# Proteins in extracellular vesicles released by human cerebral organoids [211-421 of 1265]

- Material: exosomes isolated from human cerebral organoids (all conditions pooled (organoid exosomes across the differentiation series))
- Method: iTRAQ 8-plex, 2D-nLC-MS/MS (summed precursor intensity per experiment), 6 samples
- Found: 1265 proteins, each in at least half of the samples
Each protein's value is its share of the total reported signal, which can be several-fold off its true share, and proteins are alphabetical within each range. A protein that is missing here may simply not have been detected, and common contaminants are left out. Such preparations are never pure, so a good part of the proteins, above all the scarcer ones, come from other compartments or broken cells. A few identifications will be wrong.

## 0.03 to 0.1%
Gene	Protein	Annotated in
ACTN1	Alpha-actinin-1	cytoplasm and cytoskeleton
ALDH7A1	Alpha-aminoadipic semialdehyde dehydrogenase	cytoplasm and cytosol
ALDH9A1	4-trimethylaminobutyraldehyde dehydrogenase	cytoplasm and cytosol
ANXA2/ANXA2P2	Annexin A2	secreted and extracellular space
AOX1	Aldehyde oxidase	cytoplasm
AP2B1	AP-2 complex subunit beta	cell membrane and membrane
APLP1	Amyloid beta precursor like protein 1	cell membrane and cytoplasm
ASL	Argininosuccinate lyase	
ATP1A1	Sodium/potassium-transporting ATPase subunit alpha-1	cell membrane and basolateral cell membrane
ATP6AP2	Renin receptor	endoplasmic reticulum and lysosome
BHMT/BHMT2	Betaine--homocysteine S-methyltransferase 1	cytoplasm and cytosol
BSG	Basigin	melanosome and cell membrane
CACNA2D1	Voltage-dependent calcium channel subunit alpha-2/delta-1	membrane and cell membrane
CALCA	Calcitonin	secreted
CALR	Calreticulin	endoplasmic reticulum and cytoplasm
CANX	Calnexin	endoplasmic reticulum and mitochondrion
CAP1	Adenylyl cyclase-associated protein 1	cell membrane
CCT3	T-complex protein 1 subunit gamma	cytoplasm
CCT5	T-complex protein 1 subunit epsilon	cytoplasm and cytoskeleton
CCT7	T-complex protein 1 subunit eta	cytoplasm
CCT8	T-complex protein 1 subunit theta	cytoplasm and cytoskeleton
CHID1	Chitinase domain-containing protein 1	secreted and lysosome
CLSTN2	Calsyntenin-2	postsynaptic cell membrane and endoplasmic reticulum
CLSTN3	Calsyntenin-3	postsynaptic cell membrane and endoplasmic reticulum
COL18A1	Collagen alpha-1(XVIII) chain	secreted and extracellular space
CTNNB1	Catenin beta-1	cytoplasm and nucleus
CXADR	Coxsackievirus and adenovirus receptor	cell membrane and basolateral cell membrane
DCTN1	Dynactin subunit 1	cytoplasm and cytoskeleton
DDAH2	Putative hydrolase DDAH2	cytoplasm and mitochondrion
DKK3	Dickkopf-related protein 3	secreted
EEF1G	Elongation factor 1-gamma	
EIF4A1	Eukaryotic initiation factor 4A-I	cytoplasm and perinuclear region
EXT2	Exostosin-2	Golgi and endoplasmic reticulum
FBN1	Fibrillin-1	secreted and extracellular space
FCGBP	IgGFc-binding protein	secreted
FXYD6	FXYD domain-containing ion transport regulator 6	cell membrane
GANAB	Neutral alpha-glucosidase AB	endoplasmic reticulum and Golgi
GAS6	Growth arrest-specific protein 6	secreted
GDI2	Rab GDP dissociation inhibitor beta	cytoplasm and membrane
GGH	Gamma-glutamyl hydrolase	secreted and extracellular space
GLUD1/GLUD2	Glutamate dehydrogenase 1, mitochondrial	mitochondrion and endoplasmic reticulum
GNAS	Guanine nucleotide-binding protein G(s) subunit alpha isoforms XLas	cell membrane and apical cell membrane
H1-2	Histone H1.2	nucleus and chromosome
HNRNPA1/HNRNPA1L2	Heterogeneous nuclear ribonucleoprotein A1	nucleus and cytoplasm
HNRNPU	Heterogeneous nuclear ribonucleoprotein U	nucleus and chromosome
HSP90B1	Endoplasmin	endoplasmic reticulum and sarcoplasmic reticulum lumen
HSPA4	Heat shock 70 kDa protein 4	cytoplasm
HSPA9	Stress-70 protein, mitochondrial	mitochondrion and nucleus
IGFBP5	Insulin-like growth factor-binding protein 5	secreted and cytoplasm
IGSF8	Immunoglobulin superfamily member 8	cell membrane
INA	Alpha-internexin	
KIF5C	Kinesin heavy chain isoform 5C	cytoplasm and cytoskeleton
KRT18	Keratin, type I cytoskeletal 18	nucleus and cytoplasm
KRT19	Keratin, type I cytoskeletal 19	
L1CAM	Neural cell adhesion molecule L1	cell membrane and cell projection
LAMB2	Laminin subunit beta-2	secreted and extracellular space
LAMC1	Laminin subunit gamma-1	secreted and extracellular space
LDHA	L-lactate dehydrogenase A chain	cytoplasm
LRP2	Low-density lipoprotein receptor-related protein 2	apical cell membrane and endosome lumen
LY6H	Lymphocyte antigen 6H	cell membrane
MATN2	Matrilin-2	secreted
MDH2	Malate dehydrogenase, mitochondrial	mitochondrion
MGAT5	Alpha-1,6-mannosylglycoprotein 6-beta-N-acetylglucosaminyltransferase A	Golgi and secreted
MYH9	Myosin-9	cytoplasm and cytoskeleton
NCAN	Neurocan core protein	secreted
NPTX2	Neuronal pentraxin-2	secreted
OLFM3	Noelin-3	secreted and synapse
OLFML3	Olfactomedin-like protein 3	secreted
PAFAH1B1	Platelet-activating factor acetylhydrolase IB subunit beta	cytoplasm and cytoskeleton
PAMR1	Inactive serine protease PAMR1	secreted
PARK7	Parkinson disease protein 7	cell membrane and cytoplasm
PCCA	Propionyl-CoA carboxylase alpha chain, mitochondrial	mitochondrion
PCSK1N	ProSAAS	secreted and Golgi
PDIA6	Protein disulfide-isomerase A6	endoplasmic reticulum and cell membrane
PEBP1	Phosphatidylethanolamine-binding protein 1	cytoplasm
PLOD3	Multifunctional procollagen lysine hydroxylase and glycosyltransferase LH3	rough endoplasmic reticulum and endoplasmic reticulum
POSTN	Periostin	Golgi and secreted
PRDX6	Peroxiredoxin-6	cytoplasm and lysosome
PSMA1	Proteasome subunit alpha type-1	cytoplasm and nucleus
PSMA2	Proteasome subunit alpha type-2	cytoplasm and nucleus
PSMA3	Proteasome subunit alpha type-3	cytoplasm and nucleus
PSMA4	Proteasome subunit alpha type-4	cytoplasm and nucleus
PSMA6	Proteasome subunit alpha type-6	cytoplasm and nucleus
PSMA7	Proteasome subunit alpha type-7	cytoplasm and nucleus
PSMB1	Proteasome subunit beta type-1	cytoplasm and nucleus
PSMB4	Proteasome subunit beta type-4	cytoplasm and nucleus
PSMB7	Proteasome subunit beta type-7	cytoplasm and nucleus
PXDN	Peroxidasin homolog	secreted and extracellular space
RAB1A	Ras-related protein Rab-1A	Golgi and endoplasmic reticulum
RAB7A	Ras-related protein Rab-7a	cytoplasmic vesicle and phagosome membrane
RAC1	Ras-related C3 botulinum toxin substrate 1	cell membrane and melanosome
RAP1B/RAP1BL	Ras-related protein Rap-1b	cell membrane and cytoplasm
RHOA/RHOC	Transforming protein RhoA	cell membrane and cytoplasm
RPS4X	Small ribosomal subunit protein eS4, X isoform	cytoplasm and nucleus
SEMA3B	Semaphorin-3B	secreted and endoplasmic reticulum
SET/SETSIP	Protein SET	cytoplasm and cytosol
SFRP1	Secreted frizzled-related protein 1	secreted
SLC25A5	ADP/ATP translocase 2	mitochondrion and membrane
SLC3A2	Amino acid transporter heavy chain SLC3A2	apical cell membrane and cell membrane
SOD3	Extracellular superoxide dismutase [Cu-Zn]	secreted and extracellular space
SPARC	SPARC	secreted and extracellular space
SPOCK1	Testican-1	secreted and extracellular space
SPOCK3	Testican-3	secreted and extracellular space
STMN1	Stathmin	cytoplasm and cytoskeleton
TCP1	T-complex protein 1 subunit alpha	cytoplasm and cytosol
THBS3	Thrombospondin-3	
TKT	Transketolase	
TMSB4X	Thymosin beta-4	cytoplasm and cytoskeleton
TTYH1	Protein tweety homolog 1	cell membrane
TTYH3	Protein tweety homolog 3	cell membrane
UGDH	UDP-glucose 6-dehydrogenase	
VAT1L	Synaptic vesicle membrane protein VAT-1 homolog-like	
VDAC1	Non-selective voltage-gated ion channel VDAC1	mitochondrion and cell membrane
VGF	Neurosecretory protein VGF	secreted and cytoplasmic vesicle
XRCC6	X-ray repair cross-complementing protein 6	nucleus and chromosome
YWHAB	14-3-3 protein beta/alpha	cytoplasm and melanosome

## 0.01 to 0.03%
Gene name	Name	Annotated in
ACAT2	Acetyl-CoA acetyltransferase, cytosolic	cytoplasm and cytosol
ACTR1A	Alpha-centractin	cytoplasm and cytoskeleton
ACTR3	Actin-related protein 3	cytoplasm and cytoskeleton
ATP1B3	Sodium/potassium-transporting ATPase subunit beta-3	apical cell membrane and basolateral cell membrane
ATP2B1	Plasma membrane calcium-transporting ATPase 1	cell membrane and basolateral cell membrane
C2	Complement C2	secreted and cell surface
CCT4	T-complex protein 1 subunit delta	cytoplasm and melanosome
CCT6A	T-complex protein 1 subunit zeta	cytoplasm
CD59	CD59 glycoprotein	cell membrane and secreted
CDC42	Cell division control protein 42 homolog	cell membrane and cytoplasm
CHRDL1	Chordin-like protein 1	secreted
CLCA1	Calcium-activated chloride channel regulator 1	secreted and extracellular space
CLIC1	Chloride intracellular channel protein 1	nucleus and cytoplasm
COCH	Cochlin	secreted and extracellular space
CP	Ceruloplasmin	secreted
CPB2	Carboxypeptidase B2	secreted
CST3	Cystatin-C	secreted
CTNNA2	Catenin alpha-2	cell membrane and cytoplasm
DCHS1	Protocadherin-16	cell membrane
DCTN2	Dynactin subunit 2	cytoplasm and cytoskeleton
DYNLL2	Dynein light chain 2, cytoplasmic	cytoplasm and cytoskeleton
ENPP2	Autotaxin	secreted
FSTL5	Follistatin-related protein 5	secreted
FUS/TAF15	RNA-binding protein FUS	nucleus
FUT8	Alpha-(1,6)-fucosyltransferase	Golgi
GNAQ	Guanine nucleotide-binding protein G(q) subunit alpha	cell membrane and Golgi
GPC6	Glypican-6	cell membrane and secreted
GPI	Glucose-6-phosphate isomerase	cytoplasm and secreted
HDGFL3	Hepatoma-derived growth factor-related protein 3	nucleus
HMGA2	High mobility group protein HMGI-C	nucleus
HNRNPD	Heterogeneous nuclear ribonucleoprotein D0	nucleus and cytoplasm
HNRNPH1	Heterogeneous nuclear ribonucleoprotein H	nucleus and nucleoplasm
HNRNPK	Heterogeneous nuclear ribonucleoprotein K	cytoplasm and nucleus
HNRNPM	Heterogeneous nuclear ribonucleoprotein M	nucleus and nucleolus
HNRNPR	Heterogeneous nuclear ribonucleoprotein R	nucleus and microsome
HS6ST1	Heparan-sulfate 6-O-sulfotransferase 1	membrane
HSPE1	10 kDa heat shock protein, mitochondrial	mitochondrion
HYOU1	Hypoxia up-regulated protein 1	endoplasmic reticulum
IGFBP7	Insulin-like growth factor-binding protein 7	secreted
ILF2	Interleukin enhancer-binding factor 2	nucleus and nucleolus
KLC1	Kinesin light chain 1	cell projection and growth cone
KPNB1	Importin subunit beta-1	cytoplasm and nucleus
LMNB2	Lamin-B2	nucleus
MACROH2A1	Core histone macro-H2A.1	nucleus and chromosome
MEGF8	Multiple epidermal growth factor-like domains protein 8	membrane
MFGE8	Lactadherin	membrane and secreted
MIF	Macrophage migration inhibitory factor	secreted and cytoplasm
MYCBP2	E3 ubiquitin-protein ligase MYCBP2	nucleus and cell projection
MYOC	Myocilin	secreted and Golgi
NPTX1	Neuronal pentraxin-1	secreted and cytoplasmic vesicle
NRCAM	Neuronal cell adhesion molecule	cell membrane and cell projection
NUCKS1	Nuclear ubiquitous casein and cyclin-dependent kinase substrate 1	nucleus and chromosome
NUMA1	Nuclear mitotic apparatus protein 1	nucleus and nucleoplasm
PCBP2/PCBP3	Poly(rC)-binding protein 2	nucleus and cytoplasm
PDCD6IP	Programmed cell death 6-interacting protein	cytoplasm and cytosol
PGAM1	Phosphoglycerate mutase 1	
PHGDH	D-3-phosphoglycerate dehydrogenase	
PPP2R1A	Serine/threonine-protein phosphatase 2A 65 kDa regulatory subunit A alpha isoform	cytoplasm and nucleus
PSMB3	Proteasome subunit beta type-3	cytoplasm and nucleus
PTGDS	Prostaglandin-H2 D-isomerase	rough endoplasmic reticulum and nucleus
PTGES3	Prostaglandin E synthase 3	cytoplasm
PTPRD	Receptor-type tyrosine-protein phosphatase delta	membrane
PYGB	Glycogen phosphorylase, brain form	
RAB2A/RAB2B	Ras-related protein Rab-2A	endoplasmic reticulum and melanosome
RAB6A	Ras-related protein Rab-6A	Golgi and cytoplasmic vesicle
RACK1	Small ribosomal subunit protein RACK1	cell membrane and cytoplasm
RHOB	Rho-related GTP-binding protein RhoB	late endosome membrane and cell membrane
RPL18	Large ribosomal subunit protein eL18	cytoplasm and cytosol
RPL4	Large ribosomal subunit protein uL4	cytoplasm
RPLP2	Large ribosomal subunit protein P2	
RPS8	Small ribosomal subunit protein eS8	cytoplasm and membrane
SDK2	Protein sidekick-2	cell membrane and synapse
SEPTIN2	Septin-2	cytoplasm and cytoskeleton
SLC2A1	Solute carrier family 2, facilitated glucose transporter member 1	cell membrane and melanosome
SLC2A3/SLC2A14	Solute carrier family 2, facilitated glucose transporter member 3	cell membrane and perikaryon
SLIT1	Slit homolog 1 protein	secreted
SNRPD1	Small nuclear ribonucleoprotein Sm D1	cytoplasm and cytosol
SNRPD3	Small nuclear ribonucleoprotein Sm D3	cytoplasm and cytosol
SNRPG/SNRPGP15	Small nuclear ribonucleoprotein G	cytoplasm and cytosol
SOD1	Superoxide dismutase [Cu-Zn]	cytoplasm and nucleus
SRSF1	Serine/arginine-rich splicing factor 1	cytoplasm and nucleus
ST13/ST13P5/ST13P4	Hsc70-interacting protein	cytoplasm
SUB1	Activated RNA polymerase II transcriptional coactivator p15	nucleus
TFPI2	Tissue factor pathway inhibitor 2	secreted
TGFBI	Transforming growth factor-beta-induced protein ig-h3	secreted and extracellular space
THBS1	Thrombospondin-1	secreted and cell surface
THY1	Thy-1 membrane glycoprotein	cell membrane
TIMP1	Metalloproteinase inhibitor 1	secreted
TRH	Pro-thyrotropin-releasing hormone	secreted
TRIM32	E3 ubiquitin-protein ligase TRIM32	cytoplasm and mitochondrion
UBR4	E3 ubiquitin-protein ligase UBR4	cytoplasm and cytoskeleton
UGP2	UTP--glucose-1-phosphate uridylyltransferase	cytoplasm
VDAC2	Non-selective voltage-gated ion channel VDAC2	mitochondrion and membrane
YBX1	Y-box-binding protein 1	cytoplasm and nucleus
YWHAH	14-3-3 protein eta	